Glycine max Photosystem I reaction center subunit III (LOC100807732)

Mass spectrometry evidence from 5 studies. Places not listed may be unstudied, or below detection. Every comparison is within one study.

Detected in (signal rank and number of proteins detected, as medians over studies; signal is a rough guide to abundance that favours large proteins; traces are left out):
leaf | rank 60 of 1800 (4 studies, 27 to 160)
leaf (Glycine max with Tetranychus urticae) | rank 150 of 840 (1 study)
root | rank 970 of 5500 (1 study)